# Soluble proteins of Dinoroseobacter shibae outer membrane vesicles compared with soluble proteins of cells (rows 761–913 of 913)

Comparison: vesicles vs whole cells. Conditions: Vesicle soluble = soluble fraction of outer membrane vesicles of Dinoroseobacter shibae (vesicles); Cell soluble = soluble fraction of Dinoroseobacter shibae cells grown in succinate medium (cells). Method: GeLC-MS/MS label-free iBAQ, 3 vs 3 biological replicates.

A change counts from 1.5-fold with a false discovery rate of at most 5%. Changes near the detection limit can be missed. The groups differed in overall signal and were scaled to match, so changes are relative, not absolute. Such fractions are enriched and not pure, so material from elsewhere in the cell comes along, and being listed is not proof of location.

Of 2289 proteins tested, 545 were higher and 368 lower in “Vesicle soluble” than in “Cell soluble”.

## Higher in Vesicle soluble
Id	Protein	Fold change	Consistent replicates
Dshi_1248	extracellular solute-binding protein family 1[Dinoroseobacter shibae DFL-12 DSM 16493]	7.7×	3/3
Dshi_0900	VWFA domain-containing protein	7.6×	3/3
Dshi_2000	D-xylose-binding periplasmic protein xylF[Dinoroseobacter shibae DFL-12 DSM 16493]	7.6×	3/3
Dshi_0903	Sulfatase-modifying factor enzyme-like domain-containing protein	7.5×	3/3
Dshi_2341	putative TRAP C4-dicarboxylate transport system[Dinoroseobacter shibae DFL-12 DSM 16493]	7.5×	3/3
Dshi_2222	extracellular solute-binding protein[Dinoroseobacter shibae DFL-12 DSM 16493]	7.5×	3/3
Dshi_1948	putative basic membrane protein[Dinoroseobacter shibae DFL-12 DSM 16493]	7.4×	3/3
Dshi_4063	DsbA oxidoreductase[Dinoroseobacter shibae DFL-12 DSM 16493]	7.3×	3/3
Dshi_2017	sn-glycerol-3-phosphate import ATP-binding[Dinoroseobacter shibae DFL-12 DSM 16493]	7.3×	3/3
Dshi_2802	oxidoreductase[Dinoroseobacter shibae DFL-12 DSM 16493]	7.3×	3/3
Dshi_0880	hydratase/decarboxylase[Dinoroseobacter shibae DFL-12 DSM 16493]	7.2×	3/3
Dshi_3157	TRAP transporter - DctP subunit[Dinoroseobacter shibae DFL-12 DSM 16493]	7×	3/3
Dshi_1615	Invasion associated locus B family protein	7×	3/3
Dshi_4160	light-dependent protochlorophyllide reductase[Dinoroseobacter shibae DFL-12 DSM 16493]	7×	3/3
Dshi_0362	peptidase M16 protein[Dinoroseobacter shibae DFL-12 DSM 16493]	7×	3/3
Dshi_0116	TRAP dicarboxylate transporter- DctP subunit[Dinoroseobacter shibae DFL-12 DSM 16493]	6.9×	3/3
Dshi_0484	40-residue YVTN family beta-propeller repeat[Dinoroseobacter shibae DFL-12 DSM 16493]	6.9×	3/3
Dshi_0319	glutamate/glutamine/aspartate/asparagine ABC[Dinoroseobacter shibae DFL-12 DSM 16493]	6.9×	3/3
Dshi_0531	ribose/xylose/arabinose/galactoside ABC-type[Dinoroseobacter shibae DFL-12 DSM 16493]	6.8×	3/3
Dshi_2202	Peptidase S1 domain-containing protein	6.8×	3/3
Dshi_3643	lytic transglycosylase catalytic[Dinoroseobacter shibae DFL-12 DSM 16493]	6.7×	3/3
Dshi_3259	Uncharacterized protein	6.7×	3/3
Dshi_3528	geranylgeranyl reductase[Dinoroseobacter shibae DFL-12 DSM 16493]	6.7×	3/3
atpF2	ATP synthase subunit b 2	6.7×	3/3
Dshi_4144	transferase hexapeptide repeat containing[Dinoroseobacter shibae DFL-12 DSM 16493]	6.6×	3/3
Dshi_2462	Gp5/Type VI secretion system Vgr protein OB-fold domain-containing protein	6.4×	3/3
Dshi_0164	lytic murein transglycosylase[Dinoroseobacter shibae DFL-12 DSM 16493]	6.4×	3/3
Dshi_3498	Protoheme ferro-lyase ferrochelatase[Dinoroseobacter shibae DFL-12 DSM 16493]	6.4×	3/3
Dshi_0904	Uncharacterized protein	6.4×	3/3
Dshi_2672	Cytochrome c domain-containing protein	6.4×	3/3
Dshi_1924	putative TRAP transporter solute receptor[Dinoroseobacter shibae DFL-12 DSM 16493]	6.4×	3/3
Dshi_3045	putative glycosyl transferase[Dinoroseobacter shibae DFL-12 DSM 16493]	6.4×	3/3
Dshi_2782	PAS fold-4 domain-containing protein	6.3×	3/3
Dshi_0896	Uncharacterized protein	6.2×	3/3
Dshi_0872	extracellular solute-binding protein family 5[Dinoroseobacter shibae DFL-12 DSM 16493]	6.2×	3/3
plsX	Phosphate acyltransferase	6.2×	3/3
Dshi_2857	Uncharacterized protein	6.2×	3/3
Dshi_1444	TRAP transporter[Dinoroseobacter shibae DFL-12 DSM 16493]	6.2×	3/3
Dshi_1545	putative extracellular solute-binding protein[Dinoroseobacter shibae DFL-12 DSM 16493]	6.2×	3/3
Dshi_3711	TRAP transporter - DctP subunit[Dinoroseobacter shibae DFL-12 DSM 16493]	6.2×	3/3
Dshi_3144	sugar ABC transporter, periplasmic sugar-binding[Dinoroseobacter shibae DFL-12 DSM 16493]	6.2×	3/3
Dshi_2595	putative extracellular solute-binding protein[Dinoroseobacter shibae DFL-12 DSM 16493]	6.1×	3/3
Dshi_1504	lipid-A-disaccharide synthase[Dinoroseobacter shibae DFL-12 DSM 16493]	6.1×	3/3
Dshi_3314	Invasion associated locus B family protein	6.1×	3/3
Dshi_1709	small conductance mechanosensitive channel[Dinoroseobacter shibae DFL-12 DSM 16493]	6.1×	3/3
Dshi_3470	peptidase M48 Ste24p[Dinoroseobacter shibae DFL-12 DSM 16493]	6.1×	3/3
Dshi_1409	Flagellar motor switch protein FliN-like C-terminal domain-containing protein	6.1×	3/3
Dshi_0334	integral membrane sensor signal transduction[Dinoroseobacter shibae DFL-12 DSM 16493]	6.1×	3/3
Dshi_0628	basic organic compound ABC-transporter[Dinoroseobacter shibae DFL-12 DSM 16493]	6×	3/3
Dshi_0849	5-Nucleotidase domain protein[Dinoroseobacter shibae DFL-12 DSM 16493]	6×	3/3
Dshi_0547	ABC-type sugar / sn-glycerol 3-phosphate[Dinoroseobacter shibae DFL-12 DSM 16493]	6×	3/3
Dshi_0658	ABC peptide transporter[Dinoroseobacter shibae DFL-12 DSM 16493]	6×	3/3
Dshi_3508	phytoene dehydrogenase[Dinoroseobacter shibae DFL-12 DSM 16493]	6×	3/3
Dshi_3101	OmpA domain protein[Dinoroseobacter shibae DFL-12 DSM 16493]	6×	3/3
accD	Acetyl-coenzyme A carboxylase carboxyl transferase subunit beta	6×	3/3
Dshi_0487	Tetratricopeptide repeat protein	5.9×	3/3
Dshi_1594	putative alpha/beta hydrolase[Dinoroseobacter shibae DFL-12 DSM 16493]	5.8×	3/3
Dshi_3397	TRAP transporter - DctP subunit[Dinoroseobacter shibae DFL-12 DSM 16493]	5.8×	3/3
Dshi_2908	ribosomal large subunit pseudouridine synthase[Dinoroseobacter shibae DFL-12 DSM 16493]	5.8×	3/3
Dshi_3445	import inner membrane translocase[Dinoroseobacter shibae DFL-12 DSM 16493]	5.8×	3/3
Dshi_3123	Uncharacterized protein conserved in bacteria	5.7×	3/3
Dshi_1438	substrate-binding region of ABC-type glycine[Dinoroseobacter shibae DFL-12 DSM 16493]	5.7×	3/3
Dshi_3044	feruloyl esterase[Dinoroseobacter shibae DFL-12 DSM 16493]	5.6×	3/3
Dshi_1371	ABC transporter related[Dinoroseobacter shibae DFL-12 DSM 16493]	5.6×	3/3
Dshi_0086	SOUL heme-binding protein[Dinoroseobacter shibae DFL-12 DSM 16493]	5.6×	3/3
Dshi_3112	nonspecific acid phosphatase[Dinoroseobacter shibae DFL-12 DSM 16493]	5.6×	3/3
Dshi_0206	Phospholipid/glycerol acyltransferase domain-containing protein	5.6×	3/3
Dshi_3388	polysaccharide chain length determinant protein[Dinoroseobacter shibae DFL-12 DSM 16493]	5.6×	3/3
Dshi_3645	VirB8 family protein[Dinoroseobacter shibae DFL-12 DSM 16493]	5.5×	3/3
Dshi_2392	putative[Dinoroseobacter shibae DFL-12 DSM 16493]	5.5×	3/3
Dshi_1374	NMT1/THI5 like domain protein[Dinoroseobacter shibae DFL-12 DSM 16493]	5.5×	3/3
Dshi_0318	glutamate/glutamine/aspartate/asparagine ABC[Dinoroseobacter shibae DFL-12 DSM 16493]	5.5×	3/3
Dshi_0866	alpha/beta hydrolase fold protein[Dinoroseobacter shibae DFL-12 DSM 16493]	5.5×	3/3
Dshi_1936	TIGR01620 family protein	5.5×	3/3
Dshi_3628	Secreted protein	5.4×	3/3
Dshi_2067	sulfate transporter[Dinoroseobacter shibae DFL-12 DSM 16493]	5.4×	3/3
Dshi_4052	cytochrome c biogenesis protein CcmG[Dinoroseobacter shibae DFL-12 DSM 16493]	5.3×	3/3
Dshi_0852	lipid A ABC exporter family[Dinoroseobacter shibae DFL-12 DSM 16493]	5.3×	3/3
Dshi_0895	peptidase S1 and S6 chymotrypsin/Hap[Dinoroseobacter shibae DFL-12 DSM 16493]	5.3×	3/3
Dshi_1378	quinone dependent NAD(P)H dehydrogenase[Dinoroseobacter shibae DFL-12 DSM 16493]	5.2×	3/3
Dshi_0655	ABC peptide transporter[Dinoroseobacter shibae DFL-12 DSM 16493]	5.2×	3/3
Dshi_2543	putative binding protein[Dinoroseobacter shibae DFL-12 DSM 16493]	5.2×	3/3
Dshi_0917	acriflavin resistance protein[Dinoroseobacter shibae DFL-12 DSM 16493]	5.1×	3/3
Dshi_2609	RNA polymerase[Dinoroseobacter shibae DFL-12 DSM 16493]	5.1×	3/3
Dshi_0747	lipoprotein releasing system[Dinoroseobacter shibae DFL-12 DSM 16493]	5×	3/3
Dshi_1274	periplasmic binding protein/LacI transcriptional[Dinoroseobacter shibae DFL-12 DSM 16493]	5×	3/3
Dshi_0026	NAD-dependent epimerase/dehydratase[Dinoroseobacter shibae DFL-12 DSM 16493]	5×	3/3
Dshi_1639	Uncharacterized protein	5×	3/3
Dshi_3524	reaction center protein M chain[Dinoroseobacter shibae DFL-12 DSM 16493]	5×	3/3
Dshi_1262	acriflavin resistance protein[Dinoroseobacter shibae DFL-12 DSM 16493]	5×	3/3
Dshi_3548	ATPase[Dinoroseobacter shibae DFL-12 DSM 16493]	4.9×	3/3
Dshi_0666	nitrogen fixation protein fixH[Dinoroseobacter shibae DFL-12 DSM 16493]	4.8×	3/3
Dshi_1413	extracellular solute-binding protein family 1[Dinoroseobacter shibae DFL-12 DSM 16493]	4.8×	3/3
Dshi_3540	reaction center protein H chain[Dinoroseobacter shibae DFL-12 DSM 16493]	4.7×	3/3
Dshi_2665	YNCE-like beta-propeller domain-containing protein	4.7×	3/3
Dshi_0122	OmpA/MotB domain protein[Dinoroseobacter shibae DFL-12 DSM 16493]	4.7×	3/3
Dshi_3504	magnesium-chelatase 30 kDa subunit[Dinoroseobacter shibae DFL-12 DSM 16493]	4.7×	3/3
Dshi_3405	thiol:disulfide interchange protein DsbA[Dinoroseobacter shibae DFL-12 DSM 16493]	4.6×	3/3
Dshi_1162	acriflavin resistance protein[Dinoroseobacter shibae DFL-12 DSM 16493]	4.6×	3/3
yidC	Membrane protein insertase YidC	4.6×	3/3
Dshi_0600	MORN repeat-containing protein[Dinoroseobacter shibae DFL-12 DSM 16493]	4.5×	3/3
Dshi_2082	putative sorbosone/glucose dehydrogenase[Dinoroseobacter shibae DFL-12 DSM 16493]	4.5×	3/3
Dshi_3595	ErfK/YbiS/YcfS/YnhG family protein[Dinoroseobacter shibae DFL-12 DSM 16493]	4.5×	3/3
Dshi_3590	ubiquinone dependent NADH dehydrogenase[Dinoroseobacter shibae DFL-12 DSM 16493]	4.5×	3/3
Dshi_2862	Glycosyltransferase 2-like domain-containing protein	4.4×	3/3
Dshi_3111	arylsulfatase precursor[Dinoroseobacter shibae DFL-12 DSM 16493]	4.4×	3/3
Dshi_3566	PpiC-type peptidyl-prolyl cis-trans isomerase[Dinoroseobacter shibae DFL-12 DSM 16493]	4.4×	3/3
Dshi_1619	L,D-TPase catalytic domain-containing protein	4.3×	3/3
Dshi_4054	cytochrome c biogenesis protein CcmI[Dinoroseobacter shibae DFL-12 DSM 16493]	4.3×	3/3
Dshi_3109	Uncharacterized protein	4.3×	3/3
Dshi_1490	extracellular solute-binding protein family 5[Dinoroseobacter shibae DFL-12 DSM 16493]	4.2×	3/3
Dshi_3241	lipopolysaccharide core biosynthesis[Dinoroseobacter shibae DFL-12 DSM 16493]	4.2×	3/3
Dshi_2666	MSP domain-containing protein	4.2×	3/3
Dshi_2779	BAX inhibitor (BI)-1/YccA family protein	4.2×	3/3
Dshi_3978	lytic transglycosylase catalytic[Dinoroseobacter shibae DFL-12 DSM 16493]	4.2×	3/3
Dshi_3093	Uncharacterized protein	4.1×	3/3
Dshi_1859	protein-export membrane protein SecD[Dinoroseobacter shibae DFL-12 DSM 16493]	4.1×	3/3
Dshi_1546	DUF502 domain-containing protein	4×	3/3
Dshi_3433	putative PAS/PAC sensor protein[Dinoroseobacter shibae DFL-12 DSM 16493]	4×	3/3
Dshi_2405	Peptidoglycan binding-like domain-containing protein	4×	3/3
Dshi_1957	Uncharacterized protein	4×	3/3
Dshi_1428	glucose-methanol-choline oxidoreductase[Dinoroseobacter shibae DFL-12 DSM 16493]	4×	3/3
rplF	Large ribosomal subunit protein uL6	3.9×	3/3
Dshi_1695	Phytoene synthase	3.9×	3/3
rpmC	Large ribosomal subunit protein uL29	3.8×	3/3
Dshi_2189	2,3-cyclic-nucleotide 2-phosphodiesterase[Dinoroseobacter shibae DFL-12 DSM 16493]	3.8×	3/3
Dshi_3374	DNA polymerase III subunit beta[Dinoroseobacter shibae DFL-12 DSM 16493]	3.8×	3/3
Dshi_0018	multicopper oxidase[Dinoroseobacter shibae DFL-12 DSM 16493]	3.7×	3/3
Dshi_0564	protein of unknown function DUF1111[Dinoroseobacter shibae DFL-12 DSM 16493]	3.7×	3/3
Dshi_2289	amidohydrolase[Dinoroseobacter shibae DFL-12 DSM 16493]	3.6×	3/3
Dshi_1951	RND efflux pump membrane fusion protein barrel-sandwich domain-containing protein	3.6×	3/3
Dshi_1652	putative bacterial solute-binding protein 1[Dinoroseobacter shibae DFL-12 DSM 16493]	3.6×	3/3
pth	Peptidyl-tRNA hydrolase	3.5×	3/3
Dshi_2843	ribose import ATP-binding protein[Dinoroseobacter shibae DFL-12 DSM 16493]	3.5×	3/3
Dshi_3058	TIGR02302 family protein	3.5×	3/3
atpF3	ATP synthase subunit b 3	3.5×	3/3
Dshi_1334	tetratricopeptide TPR_2 repeat protein[Dinoroseobacter shibae DFL-12 DSM 16493]	3.5×	3/3
Dshi_3418	HemY N-terminal domain-containing protein	3.5×	3/3
Dshi_3647	conjugation TrbI family protein[Dinoroseobacter shibae DFL-12 DSM 16493]	3.5×	3/3
era	GTPase Era	3.4×	3/3
Dshi_1679	Lipoprotein	3.4×	3/3
Dshi_3982	conjugation TrbI family protein[Dinoroseobacter shibae DFL-12 DSM 16493]	3.4×	3/3
Dshi_2227	putative FAD dependent oxidoreductase[Dinoroseobacter shibae DFL-12 DSM 16493]	3.3×	3/3
Dshi_0361	peptidase M16 protein[Dinoroseobacter shibae DFL-12 DSM 16493]	3.3×	3/3
Dshi_0478	extracellular solute-binding protein family 3[Dinoroseobacter shibae DFL-12 DSM 16493]	3.3×	3/3
glmU	Bifunctional protein GlmU	3.3×	3/3
Dshi_3321	CreA family protein[Dinoroseobacter shibae DFL-12 DSM 16493]	3.3×	3/3
Dshi_3364	putative flagellar hook-length control protein[Dinoroseobacter shibae DFL-12 DSM 16493]	3.3×	3/3
Dshi_2317	cyclopropane-fatty-acyl-phospholipid synthase[Dinoroseobacter shibae DFL-12 DSM 16493]	3.2×	3/3
Dshi_3888	L-amino-acid oxidase[Dinoroseobacter shibae DFL-12 DSM 16493]	3.1×	3/3
Dshi_2733	protease do precursor[Dinoroseobacter shibae DFL-12 DSM 16493]	2.9×	3/3
Dshi_3385	tetratricopeptide[Dinoroseobacter shibae DFL-12 DSM 16493]	2.8×	3/3
purC	Phosphoribosylaminoimidazole-succinocarboxamide synthase	2.5×	3/3